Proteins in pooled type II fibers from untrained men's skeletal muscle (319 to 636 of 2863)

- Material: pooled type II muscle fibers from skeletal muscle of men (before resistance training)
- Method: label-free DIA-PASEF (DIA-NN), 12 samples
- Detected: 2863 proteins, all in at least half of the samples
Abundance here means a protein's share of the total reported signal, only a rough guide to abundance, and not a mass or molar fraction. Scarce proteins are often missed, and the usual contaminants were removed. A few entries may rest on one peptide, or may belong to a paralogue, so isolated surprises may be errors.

319. NADH dehydrogenase [ubiquinone] 1 alpha subcomplex subunit 7 (NDUFA7): 0.043%
320. Heat shock protein HSP 90-alpha (HSP90AA1): 0.042%
321. Dystroglycan 1 (DAG1): 0.042%
322. Musculoskeletal embryonic nuclear protein 1 (MUSTN1): 0.042%
323. Caprin-1 (CAPRIN1): 0.042%
324. Cytochrome b-c1 complex subunit 10 (UQCR11): 0.041%
325. Dual specificity protein phosphatase 3 (DUSP3): 0.041%
326. Prolyl endopeptidase (PREP): 0.041%
327. Stress-induced-phosphoprotein 1 (STIP1): 0.041%
328. Myosin-binding protein H (MYBPH): 0.041%
329. Spliceosome associated factor 3, U4/U6 recycling protein (SART3): 0.041%
330. Calcium/calmodulin-dependent protein kinase type II subunit alpha (CAMK2A): 0.041%
331. Nuclear transport factor 2 (NUTF2): 0.041%
332. Cytochrome b5 type B (CYB5B): 0.041%
333. Leucine-rich PPR motif-containing protein, mitochondrial (LRPPRC): 0.041%
334. N(G),N(G)-dimethylarginine dimethylaminohydrolase 1 (DDAH1): 0.041%
335. Glycogenin-1 (GYG1): 0.041%
336. Histone H2B type 1-K (H2BC12): 0.041%
337. Heterogeneous nuclear ribonucleoproteins A2/B1 (HNRNPA2B1): 0.04%
338. Protein kinase C and casein kinase substrate in neurons protein 3 (PACSIN3): 0.04%
339. Nebulin-related-anchoring protein (NRAP): 0.04%
340. Dysferlin (DYSF): 0.04%
341. Importin subunit alpha-3 (KPNA4): 0.04%
342. NADH dehydrogenase [ubiquinone] iron-sulfur protein 7, mitochondrial (NDUFS7): 0.04%
343. Calcium/calmodulin-dependent protein kinase type II subunit gamma (CAMK2G): 0.04%
344. L-lactate dehydrogenase B chain (LDHB): 0.04%
345. Nucleosome assembly protein 1-like 4 (NAP1L4): 0.039%
346. Reticulon-2 (RTN2): 0.039%
347. Glutathione S-transferase theta-1 (GSTT1): 0.039%
348. Delta(3,5)-Delta(2,4)-dienoyl-CoA isomerase, mitochondrial (ECH1): 0.039%
349. Myomesin-3 (MYOM3): 0.039%
350. Large ribosomal subunit protein P2 (RPLP2): 0.039%
351. NADH-cytochrome b5 reductase 3 (CYB5R3): 0.039%
352. Small ribosomal subunit protein eS12 (RPS12): 0.039%
353. Prelamin-A/C (LMNA): 0.038%
354. Methanethiol oxidase (SELENBP1): 0.038%
355. Epoxide hydrolase 1 (EPHX1): 0.038%
356. Transaldolase (TALDO1): 0.038%
357. Immunoglobulin heavy constant alpha 1 (IGHA1): 0.038%
358. Cytochrome c (CYCS): 0.038%
359. BAG family molecular chaperone regulator 3 (BAG3): 0.038%
360. Obscurin (OBSCN): 0.038%
361. Ubiquinone biosynthesis O-methyltransferase, mitochondrial (COQ3): 0.037%
362. Ras-related protein Rab-1B (RAB1B): 0.037%
363. Adenylosuccinate synthetase isozyme 1 (ADSS1): 0.037%
364. Prohibitin 1 (PHB1): 0.037%
365. Vesicle-associated membrane protein-associated protein B/C (VAPB): 0.037%
366. Ryanodine receptor 1 (RYR1): 0.037%
367. Haptoglobin (HP): 0.037%
368. Calcium/calmodulin-dependent protein kinase type II subunit delta (CAMK2D): 0.037%
369. Lamin-B2 (LMNB2): 0.037%
370. Tubulin beta chain (TUBB): 0.036%
371. Dynein axonemal heavy chain 10 (DNAH10): 0.036%
372. Barrier-to-autointegration factor (BANF1): 0.036%
373. Calumenin (CALU): 0.036%
374. NADH dehydrogenase [ubiquinone] 1 beta subcomplex subunit 9 (NDUFB9): 0.036%
375. Voltage-dependent L-type calcium channel subunit beta-1 (CACNB1): 0.036%
376. Adenylosuccinate lyase (ADSL): 0.036%
377. Myosin light chain kinase 2, skeletal/cardiac muscle (MYLK2): 0.035%
378. Proteasome subunit alpha type-1 (PSMA1): 0.035%
379. Lumican (LUM): 0.035%
380. Biotin--protein ligase (HLCS): 0.035%
381. Cytochrome c oxidase subunit 1 (MT-CO1): 0.035%
382. Carbonyl reductase [NADPH] 1 (CBR1): 0.035%
383. Collagen alpha-3(VI) chain (COL6A3): 0.034%
384. NADH dehydrogenase [ubiquinone] iron-sulfur protein 5 (NDUFS5): 0.034%
385. NADH-cytochrome b5 reductase 1 (CYB5R1): 0.034%
386. Phenylalanine--tRNA ligase beta subunit (FARSB): 0.034%
387. Ubiquitin-like modifier-activating enzyme 1 (UBA1): 0.034%
388. Enoyl-CoA delta isomerase 1, mitochondrial (ECI1): 0.034%
389. Bleomycin hydrolase (BLMH): 0.034%
390. Thioredoxin domain-containing protein 17 (TXNDC17): 0.033%
391. DNA mismatch repair protein Mlh3 (MLH3): 0.033%
392. Tubulin beta-2B chain (TUBB2B): 0.032%
393. Short-chain specific acyl-CoA dehydrogenase, mitochondrial (ACADS): 0.032%
394. Transitional endoplasmic reticulum ATPase (VCP): 0.032%
395. Ubiquitin-conjugating enzyme E2 L3 (UBE2L3): 0.032%
396. Leukotriene A-4 hydrolase (LTA4H): 0.032%
397. Leucine-rich repeat-containing protein 20 (LRRC20): 0.032%
398. Ras-related protein Rab-11B (RAB11B): 0.032%
399. Glyoxylate reductase/hydroxypyruvate reductase (GRHPR): 0.032%
400. Electron transfer flavoprotein subunit beta (ETFB): 0.032%
401. NADH dehydrogenase [ubiquinone] 1 beta subcomplex subunit 8, mitochondrial (NDUFB8): 0.032%
402. Myosin-13 (MYH13): 0.032%
403. Proteasome subunit alpha type-5 (PSMA5): 0.032%
404. Cytosolic 10-formyltetrahydrofolate dehydrogenase (ALDH1L1): 0.032%
405. Cytosol aminopeptidase (LAP3): 0.032%
406. Cytosolic 5'-nucleotidase 1A (NT5C1A): 0.032%
407. Quinone oxidoreductase (CRYZ): 0.032%
408. Starch-binding domain-containing protein 1 (STBD1): 0.032%
409. Mannose-6-phosphate isomerase (MPI): 0.031%
410. Serine/threonine-protein phosphatase 2A 65 kDa regulatory subunit A alpha isoform (PPP2R1A): 0.031%
411. Transcriptional activator protein Pur-alpha (PURA): 0.031%
412. 4-trimethylaminobutyraldehyde dehydrogenase (ALDH9A1): 0.031%
413. 3-hydroxyisobutyryl-CoA hydrolase, mitochondrial (HIBCH): 0.031%
414. Hydroxyacid-oxoacid transhydrogenase, mitochondrial (ADHFE1): 0.031%
415. 3-ketoacyl-CoA thiolase, mitochondrial (ACAA2): 0.031%
416. cAMP-dependent protein kinase catalytic subunit alpha (PRKACA): 0.031%
417. Prohibitin-2 (PHB2): 0.03%
418. Troponin C, slow skeletal and cardiac muscles (TNNC1): 0.03%
419. Proteasome subunit beta type-1 (PSMB1): 0.03%
420. Isocitrate dehydrogenase [NAD] subunit alpha, mitochondrial (IDH3A): 0.03%
421. Basement membrane-specific heparan sulfate proteoglycan core protein (HSPG2): 0.03%
422. Apoptosis-inducing factor 1, mitochondrial (AIFM1): 0.03%
423. Myotrophin (MTPN): 0.03%
424. Zinc finger CCCH domain-containing protein 8 (ZC3H8): 0.03%
425. Eukaryotic initiation factor 4A-II (EIF4A2): 0.03%
426. Thioredoxin, mitochondrial (TXN2): 0.029%
427. Vesicle-associated membrane protein-associated protein A (VAPA): 0.029%
428. ATP synthase F(0) complex subunit a (MT-ATP6): 0.029%
429. EH domain-containing protein 2 (EHD2): 0.029%
430. Protein NipSnap homolog 3B (NIPSNAP3B): 0.029%
431. Fatty acid-binding protein, adipocyte (FABP4): 0.029%
432. Isocitrate dehydrogenase [NADP] cytoplasmic (IDH1): 0.029%
433. ATP synthase F(0) complex subunit g, mitochondrial (ATP5MG): 0.029%
434. 14-3-3 protein zeta/delta (YWHAZ): 0.029%
435. Microtubule-associated protein RP/EB family member 2 (MAPRE2): 0.029%
436. Catalase (CAT): 0.029%
437. Protein S100-A9 (S100A9): 0.029%
438. Heat shock protein beta-3 (HSPB3): 0.029%
439. Serine/threonine-protein kinase OSR1 (OXSR1): 0.029%
440. MICOS complex subunit MIC19 (CHCHD3): 0.029%
441. NADH dehydrogenase [ubiquinone] iron-sulfur protein 2, mitochondrial (NDUFS2): 0.028%
442. Calpain-3 (CAPN3): 0.028%
443. Bifunctional purine biosynthesis protein ATIC (ATIC): 0.028%
444. Voltage-dependent calcium channel subunit alpha-2/delta-1 (CACNA2D1): 0.028%
445. Aspartoacylase (ASPA): 0.028%
446. Cofilin-1 (CFL1): 0.028%
447. GTP:AMP phosphotransferase AK3, mitochondrial (AK3): 0.028%
448. 3-hydroxyisobutyrate dehydrogenase, mitochondrial (HIBADH): 0.028%
449. Alpha-1-acid glycoprotein 2 (ORM2): 0.028%
450. Fumarate hydratase, mitochondrial (FH): 0.027%
451. Proteasome subunit alpha type-6 (PSMA6): 0.027%
452. Alpha-centractin (ACTR1A): 0.027%
453. Glycerol-3-phosphate dehydrogenase 1-like protein (GPD1L): 0.027%
454. Ribosyldihydronicotinamide dehydrogenase [quinone] (NQO2): 0.027%
455. D-glutamate cyclase, mitochondrial (DGLUCY): 0.027%
456. Carnitine O-palmitoyltransferase 2, mitochondrial (CPT2): 0.027%
457. Adenylyl cyclase-associated protein 2 (CAP2): 0.027%
458. Cold-inducible RNA-binding protein (CIRBP): 0.027%
459. Cullin-associated NEDD8-dissociated protein 2 (CAND2): 0.027%
460. Poly(rC)-binding protein 1 (PCBP1): 0.027%
461. Regulator of chromosome condensation (RCC1): 0.027%
462. Peptidyl-prolyl cis-trans isomerase F, mitochondrial (PPIF): 0.027%
463. Heterogeneous nuclear ribonucleoprotein K (HNRNPK): 0.026%
464. Guanidinoacetate N-methyltransferase (GAMT): 0.026%
465. Phosphorylase b kinase regulatory subunit alpha, skeletal muscle isoform (PHKA1): 0.026%
466. Ubiquitin carboxyl-terminal hydrolase CYLD (CYLD): 0.026%
467. Serine/threonine-protein phosphatase PP1-beta catalytic subunit (PPP1CB): 0.026%
468. Inositol monophosphatase 1 (IMPA1): 0.026%
469. Alpha-actinin-1 (ACTN1): 0.026%
470. Ras-related protein Rab-10 (RAB10): 0.026%
471. DNA damage-binding protein 1 (DDB1): 0.026%
472. Smoothelin-like protein 2 (SMTNL2): 0.026%
473. Calreticulin (CALR): 0.026%
474. Acylamino-acid-releasing enzyme (APEH): 0.025%
475. Dihydropteridine reductase (QDPR): 0.025%
476. Glutathione peroxidase 1 (GPX1): 0.025%
477. Thioredoxin-like protein 1 (TXNL1): 0.025%
478. Prosaposin (PSAP): 0.025%
479. PRA1 family protein 3 (ARL6IP5): 0.025%
480. Alpha-1-antichymotrypsin (SERPINA3): 0.025%
481. Glutathione S-transferase kappa 1 (GSTK1): 0.025%
482. Elongation factor 1-alpha 1 (EEF1A1): 0.025%
483. Band 3 anion transport protein (SLC4A1): 0.025%
484. Heat shock protein beta-8 (HSPB8): 0.025%
485. Dynamin-1-like protein (DNM1L): 0.025%
486. NADH dehydrogenase [ubiquinone] flavoprotein 3, mitochondrial (NDUFV3): 0.025%
487. Integrin beta-1 (ITGB1): 0.025%
488. Ubiquitin thioesterase OTUB1 (OTUB1): 0.025%
489. Sodium/potassium-transporting ATPase subunit alpha-2 (ATP1A2): 0.025%
490. Nondiscriminating glutamyl-tRNA synthetase EARS2, mitochondrial (EARS2): 0.024%
491. Alpha-ketoglutarate dehydrogenase component 4 (KGD4): 0.024%
492. Rab GTPase-activating protein 1 (RABGAP1): 0.024%
493. Calcium-binding protein 39 (CAB39): 0.024%
494. Dehydrogenase/reductase SDR family member 7 (DHRS7): 0.024%
495. Serine/threonine-protein phosphatase 2B catalytic subunit beta isoform (PPP3CB): 0.024%
496. Myopalladin (MYPN): 0.024%
497. Calpain-1 catalytic subunit (CAPN1): 0.024%
498. DnaJ homolog subfamily A member 2 (DNAJA2): 0.023%
499. Dystrophin (DMD): 0.023%
500. Tubulin alpha-8 chain (TUBA8): 0.023%
501. Small ribosomal subunit protein uS13 (RPS18): 0.023%
502. Obg-like ATPase 1 (OLA1): 0.023%
503. Ubiquitin carboxyl-terminal hydrolase 48 (USP48): 0.023%
504. N-terminal Xaa-Pro-Lys N-methyltransferase 1 (NTMT1): 0.023%
505. Aldehyde dehydrogenase X, mitochondrial (ALDH1B1): 0.023%
506. Isoleucine--tRNA ligase, mitochondrial (IARS2): 0.023%
507. Elongation factor 1-beta (EEF1B2): 0.023%
508. Electron transfer flavoprotein-ubiquinone oxidoreductase, mitochondrial (ETFDH): 0.023%
509. Growth factor receptor-bound protein 2 (GRB2): 0.022%
510. Alpha-1-syntrophin (SNTA1): 0.022%
511. Spectrin beta chain, erythrocytic (SPTB): 0.022%
512. Perilipin-3 (PLIN3): 0.022%
513. Fibrinogen gamma chain (FGG): 0.022%
514. NADH dehydrogenase [ubiquinone] 1 subunit C2 (NDUFC2): 0.022%
515. Fructosamine-3-kinase (FN3K): 0.022%
516. Attractin (ATRN): 0.022%
517. Large ribosomal subunit protein P1 (RPLP1): 0.022%
518. Cytochrome c oxidase subunit 7A2, mitochondrial (COX7A2): 0.022%
519. Protein unc-45 homolog B (UNC45B): 0.022%
520. Tryptophan--tRNA ligase, cytoplasmic (WARS1): 0.022%
521. Aldehyde dehydrogenase, mitochondrial (ALDH2): 0.022%
522. Thiosulfate sulfurtransferase (TST): 0.022%
523. Importin-5 (IPO5): 0.022%
524. Platelet glycoprotein 4 (CD36): 0.022%
525. Profilin-2 (PFN2): 0.022%
526. Collagen alpha-2(VI) chain (COL6A2): 0.022%
527. Dual specificity phosphatase 29 (DUSP29): 0.022%
528. 1,4-alpha-glucan-branching enzyme (GBE1): 0.021%
529. Fibrinogen alpha chain (FGA): 0.021%
530. Microtubule-associated protein 4 (MAP4): 0.021%
531. Nucleolar protein 3 (NOL3): 0.021%
532. ADP-ribosylation factor 1 (ARF1): 0.021%
533. Inorganic pyrophosphatase (PPA1): 0.021%
534. Hsc70-interacting protein (ST13): 0.021%
535. GTP-binding nuclear protein Ran (RAN): 0.021%
536. NADH dehydrogenase [ubiquinone] 1 alpha subcomplex subunit 2 (NDUFA2): 0.021%
537. Proteasome activator complex subunit 1 (PSME1): 0.021%
538. Ras-related protein Rab-7a (RAB7A): 0.021%
539. Myosin light chain 4 (MYL4): 0.021%
540. Glycerol-3-phosphate phosphatase (PGP): 0.021%
541. Importin subunit alpha-4 (KPNA3): 0.02%
542. Creatine kinase B-type (CKB): 0.02%
543. Voltage-dependent calcium channel gamma-1 subunit (CACNG1): 0.02%
544. Adenosylhomocysteinase (AHCY): 0.02%
545. Hexokinase-1 (HK1): 0.02%
546. Phosphorylase b kinase regulatory subunit beta (PHKB): 0.02%
547. C-1-tetrahydrofolate synthase, cytoplasmic (MTHFD1): 0.02%
548. Prefoldin subunit 6 (PFDN6): 0.02%
549. Synaptopodin (SYNPO): 0.02%
550. Pterin-4-alpha-carbinolamine dehydratase (PCBD1): 0.02%
551. Large ribosomal subunit protein uL10 (RPLP0): 0.02%
552. Tripeptidyl-peptidase 1 (TPP1): 0.02%
553. Plexin-D1 (PLXND1): 0.02%
554. Tubulin alpha-1B chain (TUBA1B): 0.02%
555. Probable aminopeptidase NPEPL1 (NPEPL1): 0.02%
556. Fatty acid-binding protein 5 (FABP5): 0.02%
557. Vinculin (VCL): 0.02%
558. Sialoadhesin (SIGLEC1): 0.02%
559. Serpin B6 (SERPINB6): 0.019%
560. Asparagine--tRNA ligase, cytoplasmic (NARS1): 0.019%
561. cAMP-dependent protein kinase type II-alpha regulatory subunit (PRKAR2A): 0.019%
562. Serine/threonine-protein phosphatase 2A catalytic subunit beta isoform (PPP2CB): 0.019%
563. Leukocyte elastase inhibitor (SERPINB1): 0.019%
564. Small ribosomal subunit protein eS28 (RPS28): 0.019%
565. 5'-AMP-activated protein kinase catalytic subunit alpha-2 (PRKAA2): 0.019%
566. Phosphoglycerate mutase 1 (PGAM1): 0.019%
567. Collagen alpha-1(XV) chain (COL15A1): 0.019%
568. Beta-sarcoglycan (SGCB): 0.019%
569. Eukaryotic translation initiation factor 3 subunit L (EIF3L): 0.019%
570. Ubiquitin carboxyl-terminal hydrolase isozyme L3 (UCHL3): 0.019%
571. Protein S100-A13 (S100A13): 0.019%
572. POTE ankyrin domain family member I (POTEI): 0.019%
573. Caveolin-1 (CAV1): 0.019%
574. Platelet-activating factor acetylhydrolase IB subunit alpha2 (PAFAH1B2): 0.019%
575. Annexin A11 (ANXA11): 0.018%
576. Hemoglobin subunit gamma-1 (HBG1): 0.018%
577. Adenylate kinase 2, mitochondrial (AK2): 0.018%
578. Heterogeneous nuclear ribonucleoprotein A1 (HNRNPA1): 0.018%
579. Membrane-associated progesterone receptor component 2 (PGRMC2): 0.018%
580. Inosine-5'-monophosphate dehydrogenase 2 (IMPDH2): 0.018%
581. Nidogen-1 (NID1): 0.018%
582. Prenylcysteine oxidase 1 (PCYOX1): 0.018%
583. Cytoplasmic aconitate hydratase (ACO1): 0.018%
584. Prostaglandin E synthase 3 (PTGES3): 0.018%
585. NADH dehydrogenase [ubiquinone] iron-sulfur protein 6, mitochondrial (NDUFS6): 0.018%
586. NADH dehydrogenase [ubiquinone] 1 alpha subcomplex subunit 6 (NDUFA6): 0.018%
587. Importin subunit beta-1 (KPNB1): 0.018%
588. T-complex protein 1 subunit theta (CCT8): 0.018%
589. Pyruvate dehydrogenase protein X component, mitochondrial (PDHX): 0.018%
590. Spliceosome RNA helicase DDX39B (DDX39B): 0.018%
591. Succinate-semialdehyde dehydrogenase, mitochondrial (ALDH5A1): 0.018%
592. ATP-dependent RNA helicase DDX1 (DDX1): 0.018%
593. Protein FAM162A (FAM162A): 0.018%
594. Hemopexin (HPX): 0.018%
595. Mitogen-activated protein kinase kinase kinase 20 (MAP3K20): 0.017%
596. Aminoacyl tRNA synthase complex-interacting multifunctional protein 2 (AIMP2): 0.017%
597. Troponin T, slow skeletal muscle (TNNT1): 0.017%
598. Caspase recruitment domain-containing protein 19 (CARD19): 0.017%
599. Endonuclease domain-containing 1 protein (ENDOD1): 0.017%
600. Gelsolin (GSN): 0.017%
601. Protein SCO1 homolog, mitochondrial (SCO1): 0.017%
602. Beta-taxilin (TXLNB): 0.017%
603. Twinfilin-2 (TWF2): 0.017%
604. Myosin light polypeptide 6 (MYL6): 0.017%
605. Translation initiation factor eIF2B subunit beta (EIF2B2): 0.017%
606. Bcl-2-like protein 13 (BCL2L13): 0.017%
607. Apolipoprotein B-100 (APOB): 0.017%
608. Elongin-C (ELOC): 0.017%
609. Mitochondrial inner membrane m-AAA protease component AFG3L2 (AFG3L2): 0.017%
610. Amine oxidase [copper-containing] 3 (AOC3): 0.017%
611. Ubiquitin-conjugating enzyme E2 variant 2 (UBE2V2): 0.017%
612. 26S proteasome non-ATPase regulatory subunit 4 (PSMD4): 0.017%
613. Sodium/potassium-transporting ATPase subunit beta-1 (ATP1B1): 0.017%
614. PH-interacting protein (PHIP): 0.017%
615. Presequence protease, mitochondrial (PITRM1): 0.017%
616. Eukaryotic translation initiation factor 2 subunit 3 (EIF2S3): 0.017%
617. 5'-AMP-activated protein kinase subunit beta-2 (PRKAB2): 0.017%
618. Endoplasmin (HSP90B1): 0.017%
619. T-complex protein 1 subunit epsilon (CCT5): 0.017%
620. NADH dehydrogenase [ubiquinone] 1 beta subcomplex subunit 1 (NDUFB1): 0.017%
621. Fibrinogen beta chain (FGB): 0.017%
622. Laforin (EPM2A): 0.017%
623. Enoyl-CoA delta isomerase 2 (ECI2): 0.017%
624. COP9 signalosome complex subunit 7a (COPS7A): 0.017%
625. Eukaryotic translation initiation factor 5 (EIF5): 0.016%
626. Alanine aminotransferase 1 (GPT): 0.016%
627. Myosin-6 (MYH6): 0.016%
628. Voltage-dependent L-type calcium channel subunit alpha-1S (CACNA1S): 0.016%
629. TBC1 domain family member 15 (TBC1D15): 0.016%
630. Copper homeostasis protein cutC homolog (CUTC): 0.016%
631. Enoyl-[acyl-carrier-protein] reductase, mitochondrial (MECR): 0.016%
632. Aminoacylase-1 (ACY1): 0.016%
633. Ubiquitin carboxyl-terminal hydrolase 15 (USP15): 0.016%
634. Ubiquitin-conjugating enzyme E2 G1 (UBE2G1): 0.016%
635. Troponin I, slow skeletal muscle (TNNI1): 0.016%
636. CDGSH iron-sulfur domain-containing protein 2 (CISD2): 0.016%